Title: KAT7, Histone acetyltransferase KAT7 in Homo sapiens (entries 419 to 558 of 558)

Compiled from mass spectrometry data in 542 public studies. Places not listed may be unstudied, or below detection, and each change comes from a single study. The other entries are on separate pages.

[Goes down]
- 10-fold excess cysteine vs complete medium (24 h), in human SKBR3 cells: 1.8-fold (n=3)
- 2% DMSO vs N2B27 medium without DMSO, in human naive pluripotent stem cells differentiated in 2D culture toward trophectoderm: 1.6-fold
- aging vs control, in human WI-38 fibroblast cells: 3.4-fold

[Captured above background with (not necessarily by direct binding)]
- GFP-ELOF1 pull-down vs GFP alone, after UV, in GFP pull-downs from chromatin-enriched fractions of human cells: quantified only in ELOF1 UV (n=4)
- mutant GFP-ELOF1 pull-down vs GFP alone, after UV, in GFP pull-downs from chromatin-enriched fractions of human cells: quantified only in ELOF1 mutant UV (n=4)
- SpCas9-Flag pull-down vs negative control pull-down, in anti-FLAG pull-downs from human DU145 cells: 7.6-fold (n=3)
- BirA*-ARGLU1 pull-down vs BirA* alone, both vehicle-treated, in BioID streptavidin pull-downs of BirA*-ARGLU1 from human Flp-In T-REx 293 cells vs streptavidin pull-downs of BirA* control from human Flp-In T-REx 293 cells: quantified only in ARGLU1 vehicle (n=2)
- anti-FLAG (FLAG-TCF7L1) pull-down vs IgG control, in chromatin immunoprecipitates from doxycycline-induced human H9-TCF7L1 embryonic stem cells: 8-fold (n=3)
- SRBD1-HA pull-down vs parental cells without HA tag, in anti-HA pull-downs from formaldehyde-crosslinked human HAP1 cells: 2.6-fold (n=4)
- anti-CCT3 IP vs mock IgG IP, nuclear fraction, in pull-downs from the nuclear fraction of DSP-crosslinked human HEK293-F cells: quantified only in nucleus CCT3 (n=4)
- ZBTB11-GFP pull-down vs GFP alone, in anti-GFP chromatin pull-downs from human HEK293T cells with doxycycline-induced GFP-tagged protein: quantified only in ZBTB11-GFP (n=2)
- nucleosome pull-down vs empty beads, in streptavidin-bead pull-downs from human HEK293T cell lysate: quantified only in nucleosome (n=3)
- chromatosome (unmodified H1.2) pull-down vs empty beads, in streptavidin-bead pull-downs from human HEK293T cell lysate: quantified only in chromatosome unmodified (n=3)
- GFP-PP1-NIPP1 pull-down vs GFP alone, in anti-GFP pull-downs from human HEK293T cells: quantified only in GFP-PP1-NIPP1 (n=3)
- MYB ChIP vs IgG ChIP, both DMSO-treated, in ChIP pull-downs of crosslinked chromatin from human Jurkat cells: 3.1-fold (n=4)
- MYB ChIP vs IgG ChIP, both dTAG-treated, in ChIP pull-downs of crosslinked chromatin from human Jurkat cells: 2.7-fold (n=4)
- H3K9me3-targeted ProtA-Turbo vs IgG-targeted control, in streptavidin pull-downs after antibody-targeted ProtA-Turbo biotinylation in human MCF7 cells: 2.7-fold (n=3)
- CDK11 pull-down vs rabbit IgG, DMSO-treated cells, in pull-downs from nuclear and chromatin lysates of human THP-1 cells: quantified only in CDK11 DMSO (n=3)
- CDK11 pull-down vs rabbit IgG, OTS964-treated cells, in pull-downs from nuclear and chromatin lysates of human THP-1 cells: quantified only in CDK11 OTS964 (n=3)
- NS5 BioID vs negative control, in BioID proximity-labelled proteins from human T-REx HEK293 cells: 5.7-fold (n=4)
- H3K9me3-targeted ProtA-Turbo vs IgG-targeted control, in streptavidin pull-downs after antibody-targeted ProtA-Turbo biotinylation in human U937 cells: 2.2-fold (n=3)
- SUMO2/3 pull-down vs IgG control pull-down, vehicle-treated, in RIME chromatin pull-downs from human VCaP cells: quantified only in SUMO DMSO vehicle (n=3)

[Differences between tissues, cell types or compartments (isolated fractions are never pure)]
- embryonal carcinoma cells vs foreskin fibroblasts, in Homo sapiens: 3.1-fold lower (n=3)
- cancer-associated fibroblasts vs cancer cell lines, in Homo sapiens: 1.8-fold lower (n=3)
- nucleus vs cytosol, resting cells, in Homo sapiens CD4+ T cells: 9.7-fold higher (n=3)
- isolated cerebral vessels vs bulk cortical tissue, in cortical brain tissue of healthy adult humans: 13-fold higher (n=4)
- nucleus vs cytoplasm in mock-infected cells, in Homo sapiens cultured cells: 49-fold higher (n=4)
- embryonic stem cells vs foreskin fibroblasts, in Homo sapiens: 2.2-fold lower (n=3)
- fibroblasts vs iPSCs, in Homo sapiens: 2.3-fold lower (n=3)
- foreskin fibroblasts vs H9 embryonic stem cells, in Homo sapiens: 1.6-fold lower (n=3)
- foreskin fibroblasts vs HS980 embryonic stem cells, in Homo sapiens: 2.6-fold lower (n=3)
- nuclear vs cytoplasmic fraction, mock-infected, in Homo sapiens foreskin fibroblasts: 3.2-fold higher (n=3)
- nuclear fraction vs cytoplasmic fraction, in Homo sapiens HEK293F cells: quantified only in nucleus input (n=4)
- microsomes vs cell lysate, in human HEK293T cells expressing cleavable epitope-tagged SEC61b: 1.7-fold lower (n=3)
- HT-29 cells vs iPSCs, in Homo sapiens: 1.9-fold lower (n=3)
- HUVECs vs iPSCs, in Homo sapiens: 14-fold lower (n=3)
- nucleus vs whole cell input, in human neural stem cells: 8.8-fold higher (n=4)
- nucleus vs cytosol, in human neural stem cells: 25-fold higher (n=4)
- RKO cells vs iPSCs, in Homo sapiens: 1.8-fold lower (n=3)

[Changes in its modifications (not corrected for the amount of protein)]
- K277 acetylation (O95251): MS-275 (3 µM, 24 h) vs untreated, in human HAP1 cells: 1.4-fold lower (n=3)
- S102 phosphorylation (O95251): hypoxia and glucose deprivation vs normoxia and glucose-replete, in human 5637 bladder cancer cells: 2.8-fold higher (n=3)
- S102 phosphorylation (O95251): 10% serum (10 min) vs untreated, in human HaCaT cells: 63-fold higher (n=4)
- S102 phosphorylation (O95251): cisplatin for 24 h vs untreated, V5 control cells, in human OVCAR5 ovarian cancer cells: 2.1-fold higher (n=4)
- S102 phosphorylation (O95251): cisplatin for 24 h vs untreated, V5-CT45 cells, in human OVCAR5 ovarian cancer cells: 2.2-fold higher (n=4)
- S102 phosphorylation (O95251): DYRK1B-SFB overexpression (doxycycline, 36 h) vs DYRK1B control line, in human RPE1 epithelial cells: 1.4-fold lower (n=2)
- S102 phosphorylation (O95251): DYRK1A(WT)-SFB overexpression vs parental, in human RPE-1 retinal pigment epithelial cells: 2.1-fold lower (n=4)
- S102 phosphorylation (O95251): kinase-dead DYRK1A(K188R)-SFB vs wild-type DYRK1A-SFB overexpression, in human RPE-1 retinal pigment epithelial cells: 1.6-fold higher (n=4)
- S102 phosphorylation (O95251): MRTX1257 (72 h) vs DMSO, in human SW837 colorectal cancer cells: 1.4-fold higher (n=4)
- S124 phosphorylation (O95251): cisplatin for 24 h vs untreated, V5-CT45 cells, in human OVCAR5 ovarian cancer cells: 2.2-fold higher (n=4)
- S124 phosphorylation (O95251): LB-100 (4 µM, 12 h) vs untreated, in human SW-480 colorectal adenocarcinoma cells: 2.8-fold lower (n=4)
- S124 and/or T128 phosphorylation (O95251): monkeypox virus infection (24 h) vs mock, in human foreskin fibroblast HFF-1 cells: 2.5-fold lower (n=5)
- S135 and/or S136 and/or S138 phosphorylation (O95251): ETC-159 (56 h) vs vehicle, in orthotopic xenograft tumours of human HPAF-II pancreatic cancer cells in NSG mice: 6.2-fold higher (n=5)
- S138 phosphorylation (O95251): hypoxia and glucose deprivation vs normoxia and glucose-replete, in human 5637 bladder cancer cells: quantified only in 5637 normoxia (n=3)
- S138 phosphorylation (O95251): 10% serum (10 min) vs untreated, in human BT-474 cells: 1.9-fold lower (n=4)
- S158 phosphorylation (O95251): vvDD-IL2 vaccinia virus infection vs mock, in human PANC-1 pancreatic carcinoma cells: 1.3-fold higher (n=4)
- S162 phosphorylation (O95251): 10% serum (10 min) vs untreated, in human HepG2 cells: 9.8-fold higher (n=4)
- S162 phosphorylation (O95251): 8 days vs 0 min of differentiation, in human pluripotent stem cells differentiating into cerebral organoids: 1.7-fold lower (n=4)
- S178 phosphorylation (O95251): vvDD-IL2 vaccinia virus infection vs mock, in human PANC-1 pancreatic carcinoma cells: 1.6-fold lower (n=4)
- S205 phosphorylation (O95251): cisplatin for 24 h vs untreated, V5 control cells, in human OVCAR5 ovarian cancer cells: 2.8-fold lower (n=4)
- S205 phosphorylation (O95251): cisplatin for 24 h vs untreated, V5-CT45 cells, in human OVCAR5 ovarian cancer cells: 4.2-fold lower (n=4)
- S216 phosphorylation (O95251): 10% serum (10 min) vs untreated, in human ML-1 cells: 12-fold lower (n=4)
- S216 phosphorylation (O95251): cisplatin for 24 h vs untreated, V5 control cells, in human OVCAR5 ovarian cancer cells: 1.8-fold lower (n=4)
- S273 phosphorylation (O95251): MRTX1257 (24 h) vs DMSO, in human MIA PaCa-2 pancreatic cancer cells: 1.3-fold lower (n=4)
- S273 phosphorylation (O95251): 4 days vs 0 min of differentiation, in human pluripotent stem cells differentiating into cerebral organoids: 1.6-fold lower (n=4)
- S273 phosphorylation (O95251): 8 days vs 0 min of differentiation, in human pluripotent stem cells differentiating into cerebral organoids: 2-fold lower (n=4)
- S50 phosphorylation (O95251): 30 min anti-IgM stimulation vs unstimulated, both with DMSO solvent, in human BL-2 Burkitt lymphoma cells: 2-fold higher (n=2)
- S50 phosphorylation (O95251): 10% serum (10 min) vs untreated, in human BT-474 cells: 15-fold higher (n=4)
- S50 phosphorylation (O95251): 10% serum (10 min) vs untreated, in human cardiac myocytes (HCM) in culture: 9.9-fold higher (n=4)
- S50 phosphorylation (O95251): 10% serum (10 min) vs untreated, in human DLD-1 cells: 32-fold higher (n=4)
- S50 phosphorylation (O95251): 10% serum (10 min) vs untreated, in human HaCaT cells: 70-fold higher (n=4)
- S50 phosphorylation (O95251): Salmonella infection (30 min) vs uninfected, in human HCT116 cells: 1.6-fold higher (n=3)
- S50 phosphorylation (O95251): 10% serum (10 min) vs untreated, in human ML-1 cells: 14-fold higher (n=4)
- S50 phosphorylation (O95251): cisplatin for 24 h vs untreated, V5 control cells, in human OVCAR5 ovarian cancer cells: 2.9-fold higher (n=4)
- S50 phosphorylation (O95251): SCF (8 min) vs untreated, in human skin-derived mast cells cultured from skin: 2.6-fold higher (n=3)
- S50 phosphorylation (O95251): SCF (30 min) vs untreated, in human skin-derived mast cells cultured from skin: 2.3-fold higher (n=3)
- S50 phosphorylation (O95251): SCF (8 min) vs untreated, in human skin-derived mast cells cultured from foreskin tissue: 2.6-fold higher (n=3)
- S50 phosphorylation (O95251): SCF (30 min) vs untreated, in human skin-derived mast cells cultured from foreskin tissue: 2.3-fold higher (n=3)
- S52 phosphorylation (O95251): 30 min anti-IgM stimulation vs unstimulated, both with DMSO solvent, in human BL-2 Burkitt lymphoma cells: 1.8-fold higher (n=2)
- S52 phosphorylation (O95251): Salmonella infection (30 min) vs uninfected, in human HCT116 cells: 1.7-fold higher (n=3)
- S52 phosphorylation (O95251): monkeypox virus infection (24 h) vs mock, in human foreskin fibroblast HFF-1 cells: quantified only in MPXV 24 h (n=5)
- S52 phosphorylation (O95251): DYRK1A(WT)-SFB overexpression vs parental, in human RPE-1 retinal pigment epithelial cells: 1.7-fold lower (n=4)
- S52 phosphorylation (O95251): kinase-dead DYRK1A(K188R)-SFB vs wild-type DYRK1A-SFB overexpression, in human RPE-1 retinal pigment epithelial cells: 1.4-fold higher (n=4)
- S53 phosphorylation (O95251): 30 min anti-IgM stimulation vs unstimulated, both with DMSO solvent, in human BL-2 Burkitt lymphoma cells: 1.9-fold higher (n=2)
- S53 phosphorylation (O95251): 10% serum (10 min) vs untreated, in human HaCaT cells: 6.3-fold lower (n=4)
- S53 phosphorylation (O95251): Salmonella infection (30 min) vs uninfected, in human HCT116 cells: 2.4-fold higher (n=3)
- S53 phosphorylation (O95251): Salmonella infection (2 h) vs uninfected, in human HCT116 cells: 1.7-fold higher (n=3)
- S53 phosphorylation (O95251): doxycycline-induced KRAS G12D vs vehicle, in human iPSC-derived alveolar epithelial type 2 cells carrying doxycycline-inducible KRAS G12D: 1.3-fold lower (n=4)
- S53 phosphorylation (O95251): MRTX1257 (24 h) vs DMSO, in human MIA PaCa-2 pancreatic cancer cells: 2.6-fold higher (n=4)
- S53 phosphorylation (O95251): DYRK1B-SFB overexpression (doxycycline, 36 h) vs DYRK1B control line, in human RPE1 epithelial cells: 1.5-fold lower (n=2)
- S56 phosphorylation (O95251): 30 min anti-IgM stimulation vs unstimulated, both with DMSO solvent, in human BL-2 Burkitt lymphoma cells: 1.4-fold higher (n=2)
- S56 phosphorylation (O95251): 10% serum (10 min) vs untreated, in human BT-474 cells: 4.4-fold lower (n=4)
- S56 phosphorylation (O95251): MRTX1257 (24 h) vs DMSO, in human MIA PaCa-2 pancreatic cancer cells: 1.7-fold higher (n=4)
- S56 phosphorylation (O95251): cisplatin for 24 h vs untreated, V5-CT45 cells, in human OVCAR5 ovarian cancer cells: 6.6-fold higher (n=4)
- S57 phosphorylation (O95251): hypoxia and glucose deprivation vs normoxia and glucose-replete, in human 5637 bladder cancer cells: 1.7-fold lower (n=3)
- S57 phosphorylation (O95251): 10% serum (10 min) vs untreated, in human BT-474 cells: 1.6-fold lower (n=4)
- S57 phosphorylation (O95251): 10% serum (10 min) vs untreated, in human cardiac myocytes (HCM) in culture: 4.9-fold lower (n=4)
- S57 phosphorylation (O95251): VEGFA (15 min) vs untreated, in human coronary artery endothelial cells in culture: 5.2-fold lower (n=4)
- S57 phosphorylation (O95251): 10% serum (10 min) vs untreated, in human DLD-1 cells: 2-fold lower (n=4)
- S57 phosphorylation (O95251): MRTX1257 (72 h) vs DMSO, in human NCI-H358 lung cancer cells: 1.9-fold higher (n=4)
- S57 phosphorylation (O95251): 10% serum (10 min) vs untreated, in human HaCaT cells: 1.6-fold lower (n=4)
- S57 phosphorylation (O95251): Salmonella infection (30 min) vs uninfected, in human HCT116 cells: 2.4-fold lower (n=3)
- S57 phosphorylation (O95251): Salmonella infection for 2 h vs 30 min, in human HCT116 cells: 1.9-fold higher (n=3)
- S57 phosphorylation (O95251): monkeypox virus infection (24 h) vs mock, in human foreskin fibroblast HFF-1 cells: 7.7-fold lower (n=5)
- S57 phosphorylation (O95251): activation for 15 min vs unstimulated, in human Jurkat T cells: 2-fold lower (n=3)
- S57 phosphorylation (O95251): vvDD-IL2 vaccinia virus infection vs mock, in human PANC-1 pancreatic carcinoma cells: 1.5-fold lower (n=4)
- S57 phosphorylation (O95251): USP7 inhibitor (2 h) vs untreated, in human retinal pigment epithelial cells: 2.1-fold lower (n=3)
- S57 phosphorylation (O95251): USP7 inhibitor (4 h) vs untreated, in human retinal pigment epithelial cells: 2.3-fold lower (n=2)
- S57 phosphorylation (O95251): okadaic acid vs untreated, in human retinal pigment epithelial cells: 4.2-fold lower (n=3)
- S57 phosphorylation (O95251): DYRK1B-SFB overexpression (doxycycline, 36 h) vs DYRK1B control line, in human RPE1 epithelial cells: 1.3-fold lower (n=2)
- S57 phosphorylation (O95251): DYRK1A(WT)-SFB overexpression vs parental, in human RPE-1 retinal pigment epithelial cells: 1.4-fold lower (n=4)
- S57 phosphorylation (O95251): SCF (8 min) vs untreated, in human skin-derived mast cells cultured from skin: 3.8-fold lower (n=3)
- S57 phosphorylation (O95251): SCF (30 min) vs untreated, in human skin-derived mast cells cultured from skin: 4.5-fold lower (n=3)
- S57 phosphorylation (O95251): SCF (8 min) vs untreated, in human skin-derived mast cells cultured from foreskin tissue: 3.8-fold lower (n=3)
- S57 phosphorylation (O95251): SCF (30 min) vs untreated, in human skin-derived mast cells cultured from foreskin tissue: 4.5-fold lower (n=3)
- S57 phosphorylation (O95251): lipid-tethered Siglec-9 glycopolypeptide vs vehicle, both with LPS for 5 min, in CMAS knockout THP-1 macrophages stimulated with LPS: 2-fold lower (n=3)
- S57 phosphorylation (O95251): longdaysin (10 µM, 48 h) vs DMSO, in human U2OS cells: 1.3-fold lower (n=3)
- S64 phosphorylation (O95251): vvDD-IL2 vaccinia virus infection vs mock, in human PANC-1 pancreatic carcinoma cells: 2-fold lower (n=4)
- S80 phosphorylation (O95251): cisplatin for 24 h vs untreated, V5-CT45 cells, in human OVCAR5 ovarian cancer cells: 3.2-fold higher (n=4)
- S99 phosphorylation (O95251): activation for 6 h vs unstimulated, in human Jurkat T cells: 1.5-fold higher (n=3)
- S99 phosphorylation (O95251): kinase-dead DYRK1A(K188R)-SFB vs wild-type DYRK1A-SFB overexpression, in human RPE-1 retinal pigment epithelial cells: 1.5-fold higher (n=4)
- T104 phosphorylation (O95251): DYRK1A(WT)-SFB overexpression vs parental, in human RPE-1 retinal pigment epithelial cells: 2.2-fold lower (n=4)
- T128 phosphorylation (O95251): LB-100 (4 µM, 12 h) vs untreated, in human SW-480 colorectal adenocarcinoma cells: 2.2-fold lower (n=4)
- T85 phosphorylation (O95251): 30 min anti-IgM stimulation vs unstimulated, both with DMSO solvent, in human BL-2 Burkitt lymphoma cells: 1.6-fold lower (n=2)
- T85 phosphorylation (O95251): cisplatin for 24 h vs untreated, V5 control cells, in human OVCAR5 ovarian cancer cells: 5.2-fold higher (n=4)
- T85 phosphorylation (O95251): cisplatin for 24 h vs untreated, V5-CT45 cells, in human OVCAR5 ovarian cancer cells: 8.2-fold higher (n=4)
- T85 phosphorylation (O95251): copanlisib (24 h) vs vehicle control (24 h), in human pancreatic ductal adenocarcinoma cells: 2.2-fold lower (n=3)
- T85 phosphorylation (O95251): copanlisib plus subasumstat (24 h) vs vehicle control (24 h), in human pancreatic ductal adenocarcinoma cells: 2.1-fold lower (n=3)
- T85 phosphorylation (O95251): DYRK1B-SFB overexpression (doxycycline, 36 h) vs DYRK1B control line, in human RPE1 epithelial cells: 5.4-fold lower (n=2)
- T85 phosphorylation (O95251): DYRK1A(WT)-SFB overexpression vs parental, in human RPE-1 retinal pigment epithelial cells: 4-fold lower (n=4)
- T85 phosphorylation (O95251): kinase-dead DYRK1A(K188R)-SFB vs wild-type DYRK1A-SFB overexpression, in human RPE-1 retinal pigment epithelial cells: 3.6-fold higher (n=4)
- T85 phosphorylation (O95251): LB-100 (4 µM, 12 h) vs untreated, in human SW-480 colorectal adenocarcinoma cells: 2-fold higher (n=4)
- T88 phosphorylation (O95251): hypoxia and glucose deprivation vs normoxia and glucose-replete, in human 5637 bladder cancer cells: 1.6-fold lower (n=3)
- T88 phosphorylation (O95251): 30 min anti-IgM stimulation vs unstimulated, both with DMSO solvent, in human BL-2 Burkitt lymphoma cells: 1.3-fold lower (n=2)
- T88 phosphorylation (O95251): MRTX1257 (24 h) vs DMSO, in human NCI-H358 lung cancer cells: 2-fold lower (n=4)
- T88 phosphorylation (O95251): MRTX1257 (24 h) vs DMSO, in human MIA PaCa-2 pancreatic cancer cells: 2.6-fold lower (n=4)
- T88 phosphorylation (O95251): copanlisib (24 h) vs vehicle control (24 h), in human pancreatic ductal adenocarcinoma cells: 2.6-fold lower (n=3)
- T88 phosphorylation (O95251): copanlisib plus subasumstat (24 h) vs vehicle control (24 h), in human pancreatic ductal adenocarcinoma cells: 2.2-fold lower (n=3)
- T88 phosphorylation (O95251): DYRK1B-SFB overexpression (doxycycline, 36 h) vs DYRK1B control line, in human RPE1 epithelial cells: 4.5-fold lower (n=2)
- T88 phosphorylation (O95251): 8 days vs 0 min of differentiation, in human pluripotent stem cells differentiating into cerebral organoids: 1.7-fold lower (n=4)
- T88 phosphorylation (O95251): MRTX1257 (24 h) vs DMSO, in human SW837 colorectal cancer cells: 1.5-fold lower (n=4)